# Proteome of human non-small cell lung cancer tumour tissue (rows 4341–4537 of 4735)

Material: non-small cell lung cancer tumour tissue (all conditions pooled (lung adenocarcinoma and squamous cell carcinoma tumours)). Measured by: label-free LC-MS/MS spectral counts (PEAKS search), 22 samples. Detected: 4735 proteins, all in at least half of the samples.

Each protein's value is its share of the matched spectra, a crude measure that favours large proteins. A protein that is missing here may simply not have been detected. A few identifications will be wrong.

4341. Coiled-coil domain-containing protein 12 (CCDC12) — 18 ppm
4342. Anion exchange protein 2 (SLC4A2/SLC4A3) — 18 ppm
4343. Phosphorylase b kinase regulatory subunit alpha, liver isoform (PHKA2) — 18 ppm
4344. Monocarboxylate transporter 4 (SLC16A3) — 18 ppm
4345. TRAF family member-associated NF-kappa-B activator (TANK) — 18 ppm
4346. Centrin-2 (CETN2) — 18 ppm
4347. SLIT-ROBO Rho GTPase-activating protein 2 (SRGAP2/SRGAP2C) — 18 ppm
4348. Large ribosomal subunit protein uL23m (MRPL23) — 18 ppm
4349. Protein misato homolog 1 (MSTO1) — 18 ppm
4350. Conserved oligomeric Golgi complex subunit 8 (COG8) — 18 ppm
4351. Ral GTPase-activating protein subunit alpha-2 (RALGAPA2) — 18 ppm
4352. Maleylacetoacetate isomerase (GSTZ1) — 18 ppm
4353. Very large A-kinase anchor protein (CRYBG3) — 18 ppm
4354. Kinesin-like protein KIF21A (KIF21A) — 18 ppm
4355. Alpha-L-iduronidase (IDUA) — 18 ppm
4356. Tripartite motif-containing protein 16 (TRIM16/TRIM16L) — 18 ppm
4357. Large ribosomal subunit protein bL27m (MRPL27) — 18 ppm
4358. Progranulin (GRN) — 18 ppm
4359. Peroxisomal biogenesis factor 3 (PEX3) — 18 ppm
4360. Apoptotic protease-activating factor 1 (APAF1) — 18 ppm
4361. Secernin-3 (SCRN3) — 18 ppm
4362. Ubiquitin-conjugating enzyme E2 Q1 (UBE2Q1) — 18 ppm
4363. Ubiquitin carboxyl-terminal hydrolase 11 (USP11) — 18 ppm
4364. Extracellular matrix protein 1 (ECM1) — 18 ppm
4365. Ubiquitin-associated domain-containing protein 2 (UBAC2) — 18 ppm
4366. Nuclear envelope pore membrane protein POM 121C (POM121C/POM121) — 18 ppm
4367. Multiple epidermal growth factor-like domains protein 6 (MEGF6) — 18 ppm
4368. Methylglutaconyl-CoA hydratase, mitochondrial (AUH) — 18 ppm
4369. Tetraspanin-15 (TSPAN15) — 18 ppm
4370. Neural cell adhesion molecule 2 (NCAM2) — 18 ppm
4371. Polypeptide N-acetylgalactosaminyltransferase 6 (GALNT6) — 18 ppm
4372. Pygopus homolog 2 (PYGO2) — 18 ppm
4373. Inositol-trisphosphate 3-kinase C (ITPKC) — 18 ppm
4374. Reticulophagy regulator 2 (RETREG2) — 18 ppm
4375. Cytoplasmic 60S subunit biogenesis factor ZNF622 (ZNF622) — 18 ppm
4376. Proteolipid protein 2 (PLP2) — 18 ppm
4377. Hemoglobin subunit gamma-2 (HBG2) — 18 ppm
4378. Cytospin-B (SPECC1) — 18 ppm
4379. Protein RRP5 homolog (PDCD11) — 18 ppm
4380. NADH dehydrogenase [ubiquinone] 1 beta subcomplex subunit 7 (NDUFB7) — 18 ppm
4381. Sodium/hydrogen exchanger 9 (SLC9A9) — 17 ppm
4382. Cerebral cavernous malformations 2 protein (CCM2) — 17 ppm
4383. Ubiquitin carboxyl-terminal hydrolase 48 (USP48) — 17 ppm
4384. WD repeat-containing protein 18 (WDR18) — 17 ppm
4385. Disks large homolog 3 (DLG3) — 17 ppm
4386. Proline-rich protein PRCC (PRCC) — 17 ppm
4387. Zinc finger CCCH domain-containing protein 7B (ZC3H7B) — 17 ppm
4388. E3 ubiquitin-protein ligase Itchy homolog (ITCH) — 17 ppm
4389. GPI ethanolamine phosphate transferase 3, catalytic subunit (PIGO) — 17 ppm
4390. Vacuolar protein sorting-associated protein 53 homolog (VPS53) — 17 ppm
4391. Large ribosomal subunit protein mL62 (MRPL58) — 17 ppm
4392. Probable rRNA-processing protein EBP2 (EBNA1BP2) — 17 ppm
4393. RCC1-like G exchanging factor-like protein (RCC1L) — 17 ppm
4394. HIG1 domain family member 1A, mitochondrial (HIGD1A) — 17 ppm
4395. Protein ITPRID2 (ITPRID2) — 17 ppm
4396. Trafficking protein particle complex subunit 10 (TRAPPC10) — 17 ppm
4397. CD63 antigen (CD63) — 17 ppm
4398. tRNA (guanine(26)-N(2))-dimethyltransferase (TRMT1) — 17 ppm
4399. Glycogen phosphorylase, muscle form (PYGM) — 17 ppm
4400. GPI-anchor transamidase component GPAA1 (GPAA1) — 17 ppm
4401. Essential MCU regulator, mitochondrial (SMDT1) — 17 ppm
4402. Trafficking protein particle complex subunit 9 (TRAPPC9) — 17 ppm
4403. DnaJ homolog subfamily C member 17 (DNAJC17) — 17 ppm
4404. Probable thioesterase PNKD (PNKD) — 17 ppm
4405. Arf-GAP with SH3 domain, ANK repeat and PH domain-containing protein 2 (ASAP2) — 17 ppm
4406. Something about silencing protein 10 (UTP3) — 17 ppm
4407. Collagen alpha-1(XI) chain (COL11A1) — 17 ppm
4408. Protein unc-93 homolog B1 (UNC93B1) — 17 ppm
4409. Serine/threonine-protein kinase 38 (STK38) — 17 ppm
4410. Putative HLA class I histocompatibility antigen, alpha chain H (HLA-H) — 17 ppm
4411. Vesicle-associated membrane protein 4 (VAMP4) — 17 ppm
4412. Coiled-coil domain-containing protein 50 (CCDC50) — 17 ppm
4413. Prenylcysteine oxidase 1-like (PCYOX1L) — 17 ppm
4414. HLA class I histocompatibility antigen, alpha chain E (HLA-E) — 17 ppm
4415. Rho GTPase-activating protein 35 (ARHGAP35) — 17 ppm
4416. Ras-related protein Rab-24 (RAB24) — 17 ppm
4417. Ras and Rab interactor 1 (RIN1) — 17 ppm
4418. NHS-like protein 3 (NHSL3) — 17 ppm
4419. Sperm-associated antigen 7 (SPAG7) — 17 ppm
4420. PHD finger protein 6 (PHF6) — 17 ppm
4421. Phosphatidylinositol 3-kinase catalytic subunit type 3 (PIK3C3) — 17 ppm
4422. Nonsense-mediated mRNA decay factor SMG8 (SMG8) — 17 ppm
4423. Splicing factor, arginine/serine-rich 19 (SCAF1) — 17 ppm
4424. Cell surface hyaluronidase CEMIP2 (CEMIP2) — 17 ppm
4425. Striatin-interacting protein 1 (STRIP1) — 17 ppm
4426. Mediator of RNA polymerase II transcription subunit 4 (MED4) — 17 ppm
4427. Protein YIPF6 (YIPF6) — 17 ppm
4428. pre-mRNA 3' end processing protein WDR33 (WDR33) — 17 ppm
4429. Abl interactor 2 (ABI2) — 17 ppm
4430. Immunoglobulin lambda variable 1-40 (IGLV1-40) — 17 ppm
4431. Src kinase-associated phosphoprotein 2 (SKAP2) — 17 ppm
4432. Serine/threonine-protein kinase PAK 4 (PAK4) — 17 ppm
4433. Zinc finger CCCH-type with G patch domain-containing protein (ZGPAT) — 16 ppm
4434. Large ribosomal subunit protein uL24m (MRPL24) — 16 ppm
4435. Mitochondrial glutathione transporter SLC25A40 (SLC25A40) — 16 ppm
4436. 1-acyl-sn-glycerol-3-phosphate acyltransferase alpha (AGPAT1) — 16 ppm
4437. Ribokinase (RBKS) — 16 ppm
4438. Rho guanine nucleotide exchange factor 16 (ARHGEF16) — 16 ppm
4439. Steroid receptor RNA activator 1 (SRA1) — 16 ppm
4440. V-type proton ATPase 116 kDa subunit a 2 (ATP6V0A2) — 16 ppm
4441. HEAT repeat-containing protein 6 (HEATR6) — 16 ppm
4442. Protein TANC1 (TANC1) — 16 ppm
4443. GTP-binding protein 4 (GTPBP4) — 16 ppm
4444. RUN and FYVE domain-containing protein 2 (RUFY2) — 16 ppm
4445. Probable non-functional immunoglobulin kappa variable 3-7 (IGKV3-7/IGKV3D-7/IGKV3-15) — 16 ppm
4446. tRNA (uracil-5-)-methyltransferase homolog A (TRMT2A) — 16 ppm
4447. Arginyl-tRNA--protein transferase 1 (ATE1) — 16 ppm
4448. Armadillo repeat-containing protein 6 (ARMC6) — 16 ppm
4449. Complement C1r subcomponent-like protein (C1RL) — 16 ppm
4450. NAD(+) hydrolase SARM1 (SARM1) — 16 ppm
4451. Phosphatidate cytidylyltransferase, mitochondrial (TAMM41) — 16 ppm
4452. CDKN2AIP N-terminal-like protein (CDKN2AIPNL) — 16 ppm
4453. Inactive tyrosine-protein kinase PRAG1 (PRAG1) — 16 ppm
4454. DmX-like protein 2 (DMXL2) — 16 ppm
4455. Collagen alpha-1(VIII) chain (COL8A1) — 16 ppm
4456. Solute carrier family 12 member 6 (SLC12A6/SLC12A4) — 16 ppm
4457. Protein LSM14 homolog A (LSM14A) — 16 ppm
4458. NEDD4-binding protein 1 (N4BP1) — 16 ppm
4459. Thymocyte nuclear protein 1 (THYN1) — 16 ppm
4460. Rho guanine nucleotide exchange factor 17 (ARHGEF17) — 16 ppm
4461. General transcription factor 3C polypeptide 5 (GTF3C5) — 16 ppm
4462. Anaphase-promoting complex subunit 5 (ANAPC5) — 16 ppm
4463. Caspase-9 (CASP9) — 16 ppm
4464. Large ribosomal subunit protein mL42 (MRPL42) — 16 ppm
4465. Nuclear transcription factor Y subunit gamma (NFYC) — 16 ppm
4466. Cohesin subunit SA-1 (STAG1) — 16 ppm
4467. Ceramide synthase 2 (CERS2) — 16 ppm
4468. Liprin-beta-2 (PPFIBP2) — 16 ppm
4469. La-related protein 4 (LARP4) — 16 ppm
4470. Retinol dehydrogenase 13 (RDH13) — 16 ppm
4471. Tyrosine-protein kinase ABL1 (ABL1) — 16 ppm
4472. CD177 antigen (CD177) — 16 ppm
4473. Guanine nucleotide exchange factor MSS4 (RABIF) — 16 ppm
4474. Alkaline phosphatase, tissue-nonspecific isozyme (ALPL) — 16 ppm
4475. Armadillo repeat-containing X-linked protein 1 (ARMCX1) — 16 ppm
4476. Mitofusin-1 (MFN1) — 16 ppm
4477. Cyclin-dependent kinase 9 (CDK9) — 16 ppm
4478. Nonsense-mediated mRNA decay factor SMG9 (SMG9) — 16 ppm
4479. TOX high mobility group box family member 4 (TOX4) — 16 ppm
4480. N(4)-(beta-N-acetylglucosaminyl)-L-asparaginase (AGA) — 16 ppm
4481. Vesicle transport through interaction with t-SNAREs homolog 1A (VTI1A) — 15 ppm
4482. NADP-dependent malic enzyme, mitochondrial (ME3) — 15 ppm
4483. Large ribosomal subunit protein eL33 (RPL35A) — 15 ppm
4484. CDC42 small effector protein 2 (CDC42SE2) — 15 ppm
4485. RNA polymerase-associated protein RTF1 homolog (RTF1) — 15 ppm
4486. Long-chain fatty acid transport protein 2 (SLC27A2) — 15 ppm
4487. RNA demethylase ALKBH5 (ALKBH5) — 15 ppm
4488. CD2 antigen cytoplasmic tail-binding protein 2 (CD2BP2) — 15 ppm
4489. SEC14-like protein 2 (SEC14L2/SEC14L3) — 15 ppm
4490. Zinc finger protein 512 (ZNF512) — 15 ppm
4491. Low affinity immunoglobulin gamma Fc region receptor III-A (FCGR3A) — 15 ppm
4492. REST corepressor 3 (RCOR3/RCOR1) — 15 ppm
4493. Mediator of RNA polymerase II transcription subunit 23 (MED23) — 15 ppm
4494. SAP30-binding protein (SAP30BP) — 15 ppm
4495. Methyl-CpG-binding domain protein 3 (MBD3) — 15 ppm
4496. Tectonin beta-propeller repeat-containing protein 1 (TECPR1) — 15 ppm
4497. Geranylgeranyl transferase type-2 subunit beta (RABGGTB) — 15 ppm
4498. Ran-binding protein 9 (RANBP9) — 15 ppm
4499. Spermatid perinuclear RNA-binding protein (STRBP) — 15 ppm
4500. OTU domain-containing protein 4 (OTUD4) — 15 ppm
4501. Cytosolic iron-sulfur assembly component 3 (CIAO3) — 15 ppm
4502. CCAAT/enhancer-binding protein zeta (CEBPZ) — 15 ppm
4503. Coiled-coil domain-containing protein 186 (CCDC186) — 15 ppm
4504. Myotubularin (MTM1) — 15 ppm
4505. Choline/ethanolamine kinase (CHKB) — 15 ppm
4506. Phosphatidylinositol-3,5-bisphosphate 3-phosphatase MTMR14 (MTMR14) — 15 ppm
4507. 18S rRNA (guanine-N(7))-methyltransferase (BUD23) — 15 ppm
4508. Perforin-1 (PRF1) — 15 ppm
4509. Ragulator complex protein LAMTOR4 (LAMTOR4) — 15 ppm
4510. Tyrosine-protein phosphatase non-receptor type 2 (PTPN2) — 15 ppm
4511. Bifunctional peptidase and (3S)-lysyl hydroxylase JMJD7 (JMJD7) — 15 ppm
4512. C-type lectin domain family 14 member A (CLEC14A) — 15 ppm
4513. Ras-related protein Rab-7L1 (RAB29) — 15 ppm
4514. Multiple coagulation factor deficiency protein 2 (MCFD2) — 15 ppm
4515. Exonuclease 3'-5' domain-containing protein 2 (EXD2) — 15 ppm
4516. Coiled-coil domain-containing protein 25 (CCDC25) — 15 ppm
4517. GRB2-related adapter protein 2 (GRAP2) — 15 ppm
4518. Rho GTPase-activating protein 9 (ARHGAP9) — 15 ppm
4519. Ras and Rab interactor 3 (RIN3) — 15 ppm
4520. Endoribonuclease Dicer (DICER1) — 15 ppm
4521. Mitochondrial import inner membrane translocase subunit TIM14 (DNAJC19) — 15 ppm
4522. Apolipoprotein(a) (LPA) — 15 ppm
4523. Glycosaminoglycan xylosylkinase (FAM20B) — 15 ppm
4524. ADP-ribosylation factor-binding protein GGA1 (GGA1) — 15 ppm
4525. Transcriptional repressor CTCF (CTCF) — 15 ppm
4526. Protein FRG1 (FRG1) — 15 ppm
4527. Uncharacterized protein C6orf132 (C6orf132) — 15 ppm
4528. Ras-related protein Rap-2c (RAP2C) — 15 ppm
4529. Phosphoinositide 3-kinase adapter protein 1 (PIK3AP1) — 15 ppm
4530. RanBP2-like and GRIP domain-containing protein 3 (RGPD3/RGPD1/RGPD2/…) — 15 ppm
4531. Constitutive coactivator of peroxisome proliferator-activated receptor gamma (FAM120B) — 14 ppm
4532. Filamin A-interacting protein 1-like (FILIP1L) — 14 ppm
4533. Inositol monophosphatase 2 (IMPA2) — 14 ppm
4534. Bromodomain-containing protein 3 (BRD3) — 14 ppm
4535. Rapamycin-insensitive companion of mTOR (RICTOR) — 14 ppm
4536. Phosphatidylinositol 4,5-bisphosphate 3-kinase catalytic subunit beta isoform (PIK3CB) — 14 ppm
4537. Mapk-regulated corepressor-interacting protein 1 (MCRIP1) — 14 ppm